# Proteins co-purifying with GFP-tagged TbVPS23 from cryomilled Trypanosoma brucei cells

Vps23 (TSG101 in mammals) is a core subunit of ESCRT-I. This complex recognises ubiquitinated membrane cargo through Vps23's UEV domain and helps sort it into multivesicular bodies. Cultured trypanosomes expressing GFP-tagged TbVPS23 were cryomilled to a powder, and proteins were pulled down with anti-GFP beads. The same procedure on wild-type cells without a tagged bait served as the background control.

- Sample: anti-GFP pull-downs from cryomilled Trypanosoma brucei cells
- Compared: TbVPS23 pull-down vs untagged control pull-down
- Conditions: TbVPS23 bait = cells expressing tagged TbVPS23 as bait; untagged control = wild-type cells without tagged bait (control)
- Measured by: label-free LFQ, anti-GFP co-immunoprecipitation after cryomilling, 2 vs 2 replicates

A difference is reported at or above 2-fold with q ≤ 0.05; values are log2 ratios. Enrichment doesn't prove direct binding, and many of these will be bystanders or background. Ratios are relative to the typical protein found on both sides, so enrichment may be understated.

Of 532 proteins tested, 142 were enriched.

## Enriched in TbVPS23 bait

| gene | protein | log2 fold change |
| --- | --- | --- |
| Tb927.11.14230 | Vps23 core domain containing protein, putative | +16.9 |
| Tb927.11.13007 | ubiquitin-60S ribosomal protein L40 | +5.9 |
| Tb927.11.1840 | Uncharacterized protein | +5.6 |
| Tb927.2.2520 | Mitochondrial outer membrane protein porin 2 | +5.6 |
| Tb927.11.630 | RNA polymerase I second largest subunit | +5.0 |
| Tb927.10.12890 | bifunctional aminoacyl-tRNA synthetase, putative | +3.9 |
| Tb927.8.5300 | hypothetical protein, conserved | +3.5 |
| Tb11.v5.1035 | heat shock protein 70 (hsp70), putative | +3.4 |
| Tb927.7.3810 | Cold-shock DNA-binding domain containing protein, putative | +3.3 |
| Tb927.11.11520 | glycosomal membrane protein | +3.3 |
| Tb927.8.4580 | Basal body protein | +3.1 |
| Tb927.7.710 | heat shock 70 kDa protein, putative | +3.1 |
| Tb927.9.13920 | kinetoplastid membrane protein 11-1 | +3.1 |
| Tb927.11.2650 | heat shock protein 84, putative | +3.0 |
| Tb927.4.4690 | hypothetical protein, conserved | +3.0 |
| Tb927.5.2950 | Component of motile flagella 3 | +3.0 |
| Tb927.4.3590 | translation elongation factor 1-beta, putative | +3.0 |
| Tb927.5.1090 | threonyl-tRNA synthetase, putative | +2.7 |
| Tb927.6.1550 | Leucine-rich repeat, ribonuclease inhibitor subtype domain-containing protein | +2.7 |
| Tb927.10.14490 | hypothetical protein, conserved | +2.6 |
| Tb927.3.1060 | cAMP Response Protein 4 | +2.6 |
| Tb927.11.16760 | T-complex protein 1, alpha subunit, putative | +2.5 |
| Tb927.3.3780 | tryparedoxin 1a, putative | +2.5 |
| Tb927.11.4920 | hypothetical protein, conserved | +2.5 |
| Tb927.4.4700 | hypothetical protein, conserved | +2.5 |
| Tb927.10.14500 | hypothetical protein, conserved | +2.4 |
| Tb927.11.13190 | elongation factor 1 gamma, putative | +2.4 |
| Tb927.11.1450 | 2-oxoglutarate dehydrogenase E1 component, putative | +2.3 |
| Tb11.1790 | retrotransposon hot spot protein (RHS, pseudogene), putative | +2.3 |
| Tb927.9.13740 | ADP-ribosylation factor, putative | +2.3 |
| Tb927.9.6290 | arginine kinase | +2.3 |
| Tb927.2.5160 | chaperone protein DnaJ, putative | +2.3 |
| Tb927.6.2790 | L-threonine 3-dehydrogenase | +2.3 |
| Tb927.2.3030 | ATP-dependent Clp protease subunit, heat shock protein 78 (HSP78), putative | +2.3 |
| Tb927.11.11590 | Eukaryotic translation initiation factor 3 subunit E | +2.2 |
| Tb927.8.3150 | T-complex protein 1, gamma subunit, putative | +2.2 |
| Tb927.11.880 | cyclophilin a | +2.2 |
| Tb927.11.8030 | hypothetical protein, conserved | +2.2 |
| Tb927.11.1430 | Component of motile flagella 2 | +2.1 |
| Tb927.5.3810 | orotidine-5-phosphate decarboxylase/orotate phosphoribosyltransferase, putative | +2.1 |
| Tb927.10.6510 | chaperonin HSP60, mitochondrial precursor | +2.1 |
| Tb927.9.11270 | t- complex protein 1 (eta subunit), putative | +2.1 |
| Tb927.11.9440 | Component of motile flagella 63 | +2.1 |
| Tb927.11.9980 | 2-oxoglutarate dehydrogenase E1 component, putative | +2.1 |
| Tb927.8.6230 | hypothetical protein, conserved | +2.0 |
| Tb927.6.4440 | RNA-binding protein 42 (RNA-binding motif protein 42) | +2.0 |
| Tb927.7.210 | Proline dehydrogenase, mitochondrial | +2.0 |
| Tb927.10.7410 | succinyl-CoA ligase | +2.0 |
| Tb927.10.10960 | heat shock protein, putative | +2.0 |
| Tb927.7.4910 | hypothetical protein, conserved | +2.0 |
| Tb927.2.4210 | Phosphoenolpyruvate carboxykinase | +2.0 |
| Tb927.10.12500 | P-type H+-ATPase, putative | +2.0 |
| Tb927.10.15760 | hypothetical protein, conserved | +1.9 |
| Tb927.11.17000 | AIR9-like protein | +1.9 |
| Tb927.11.3980 | metallo-peptidase, Clan ME, Family M16 | +1.9 |
| Tb927.7.6090 | eukaryotic translation initiation factor 3 subunit a | +1.9 |
| Tb927.10.14840 | Mitochondrial ADP/ATP carrier protein 5a | +1.8 |
| Tb927.8.7980 | Pyrophosphate-energized vacuolar membrane proton pump 2, putative | +1.8 |
| Tb927.6.1500 | alkyl-dihydroxyacetone phosphate synthase | +1.8 |
| Tb927.8.2540 | 3-ketoacyl-CoA thiolase | +1.8 |
| Tb11.v5.0713 | Retrotransposon hot spot protein 6 (RHS6), putative | +1.8 |
| Tb927.9.10310 | mitochondrial carrier protein 11 | +1.8 |
| Tb927.6.3800 | heat shock 70 kDa protein, mitochondrial precursor, putative | +1.8 |
| Tb927.4.3760 | hypothetical protein | +1.7 |
| Tb927.5.295b | retrotransposon hotspot (RHS) protein 1 | +1.7 |
| Tb927.11.10800 | Domain of unknown function (DUF4496), putative | +1.7 |
| Tb927.7.7430 | ATP synthase F1, alpha subunit | +1.7 |
| Tb927.9.5900 | glutamate dehydrogenase | +1.7 |
| Tb927.3.2310 | parkin coregulated gene protein | +1.6 |
| Tb927.3.1380 | ATP synthase subunit beta, mitochondrial | +1.6 |
| Tb927.11.6870 | 14-3-3 protein 2 | +1.6 |
| Tb927.7.4890 | Present in the outer mitochondrial membrane proteome 34 | +1.6 |
| Tb927.11.11480 | Trichohyalin, putative | +1.6 |
| Tb927.9.4680 | Eukaryotic initiation factor 4A-1 | +1.5 |
| Tb927.1.2400 | alpha tubulin | +1.5 |
| Tb927.5.1060 | mitochondrial processing peptidase, beta subunit, putative | +1.5 |
| Tb927.10.540 | ATP-dependent RNA helicase SUB2, putative | +1.5 |
| Tb927.3.2900 | eukaryotic translation initiation factor 2 subunit alpha | +1.5 |
| Tb927.10.8190 | T-complex protein 1, theta subunit, putative | +1.5 |
| Tb927.1.4100 | cytochrome oxidase subunit IV | +1.5 |
| Tb927.11.2330 | molybdopterin synthase sulphurylase protein, putative | +1.5 |
| ZCH321 | RNA-binding protein ZCH321 | +1.4 |
| Tb927.11.6280 | pyruvate phosphate dikinase | +1.4 |
| Tb927.8.1990 | peroxidoxin | +1.4 |
| Tb927.10.2110 | elongation factor 1-alpha | +1.4 |
| Tb927.7.5930 | Protein Associated with Differentiation 1 | +1.4 |
| Tb927.3.2230 | succinyl-CoA synthetase alpha subunit, putative | +1.4 |
| Tb927.10.1550 | proteasome regulatory non-ATP-ase subunit 5 | +1.4 |
| Tb927.10.2770 | eukaryotic translation initiation factor 5, putative | +1.4 |
| Tb927.5.940 | NADH-dependent fumarate reductase, putative | +1.4 |
| Tb927.11.11680 | 2-oxoglutarate dehydrogenase E2 component, putative | +1.4 |
| Tb927.8.4810 | prohibitin 1 | +1.4 |
| Tb927.8.6240 | STOP axonemal protein | +1.3 |
| Tb927.11.6440 | hypothetical protein, conserved | +1.3 |
| Tb927.10.12490 | kinesin, putative | +1.3 |
| Tb927.11.3240 | T-complex protein 1, zeta subunit, putative | +1.3 |
| Tb927.10.4570 | elongation factor 2 | +1.3 |
| Tb927.2.470 | retrotransposon hot spot protein 4 (RHS4), putative | +1.3 |
| Tb927.10.11930 | beta-D-hydroxybutyrate dehydrogenase | +1.3 |
| Tb927.9.12630 | glycerol kinase, glycosomal | +1.2 |
| Tb927.10.12260 | cytosolic nonspecific dipeptidase, putative | +1.2 |
| Tb927.2.100 | retrotransposon hot spot protein 1 (RHS1), putative | +1.2 |
| Tb11.v5.0732 | hexokinase, putative | +1.2 |
| Tb927.8.6110 | 3-hydroxy-3-methylglutaryl-CoA synthase, putative | +1.2 |
| Tb927.10.470 | choline dehydrogenase, putative | +1.2 |
| Tb927.11.11010 | hypothetical protein, conserved | +1.2 |
| Tb927.9.4310 | tricarboxylate carrier, putative | +1.2 |
| Tb927.11.2610 | hypothetical protein, conserved | +1.2 |
| Tb927.11.7510 | luminal binding protein 1 (BiP), putative | +1.1 |
| Tb927.11.14250 | T-complex protein 1, epsilon subunit, putative | +1.1 |
| Tb10.v4.0053 | Microtubule-associated protein | +1.1 |
| Tb927.11.3030 | phosphoribosylpyrophosphate synthetase, putative | +1.1 |
| Tb927.10.8940 | flagellum targeting protein kharon1, putative | +1.1 |
| Tb927.9.2470 | nucleolar protein | +1.1 |
| Tb927.1.220 | retrotransposon hot spot protein 1 (RHS1), putative | +1.1 |
| Tb927.4.3950 | cytoskeleton-associated protein CAP5.5, putative | +1.0 |
| Tb927.10.12840 | mitochondrial carrier protein | +1.0 |
| ENCR | Putative enoyl-CoA reductase | +1.0 |

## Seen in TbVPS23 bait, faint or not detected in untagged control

| gene | name | replicates detected |
| --- | --- | --- |
| Tb927.11.2030 | hypothetical protein, conserved | 2/2 |
| Tb927.11.10740 | vacuolar sorting-associated protein-like, putative | 2/2 |
| Tb927.11.2020 | hypothetical protein, conserved | 2/2 |
| Tb927.8.7410 | calreticulin, putative | 2/2 |
| Tb11.v5.0480 | DNA-directed RNA polymerase, alpha subunit, putative | 2/2 |
| Tb927.9.4210 | fatty acyl CoA synthetase 3 | 2/2 |
| Tb927.11.4880 | Calmodulin-binding, putative | 2/2 |
| Tb927.10.10150 | hypothetical protein, conserved | 2/2 |
| Tb927.11.7150 | NGG1 interacting factor 3-like | 2/2 |
| Tb927.5.3530 | hypothetical protein, conserved | 2/2 |
| Tb927.9.10230 | Co-chaperone protein P23 | 2/2 |
| Tb927.8.4640 | Component of motile flagella 19 | 2/2 |
| Tb927.11.10780 | Voltage-dependent anion channel, putative | 2/2 |
| Tb927.3.4790 | Aminopeptidase M1, putative | 2/2 |
| Tb927.7.2980 | Nitroreductase family, putative | 2/2 |
| Tb927.11.14380 | kinetoplast polyadenylation/uridylation factor 2 | 2/2 |
| Tb927.11.6560 | Centriole protein POC11, putative | 2/2 |
| Tb927.3.3130 | Present in the outer mitochondrial membrane proteome 24 | 2/2 |
| Tb927.7.5540 | 2,4-dienoyl-coa reductase-like protein | 2/2 |
| Tb927.3.3460 | succinate dehydrogenase flavoprotein subunit, putative | 2/2 |
| Tb927.11.10900 | Component of motile flagella 9 | 2/2 |
| Tb927.10.7100 | delta-4 fatty acid desaturase | 2/2 |
| Tb927.7.3920 | hypothetical protein, conserved | 2/2 |
| Tb927.11.4700 | prostaglandin f synthase | 2/2 |

The bait itself is by far the most enriched protein. A putative vacuolar sorting-associated protein and several conserved hypothetical proteins were detected only in the bait pull-downs and are candidate ESCRT-I partners. The ubiquitin–L40 fusion protein is also strongly enriched, which fits the ubiquitin-binding role of the Vps23 UEV domain, but chaperones such as HSP70, HSP84 and CCT subunits and mitochondrial proteins such as porin are frequent nonspecific binders in tagged pull-downs and should be read with caution.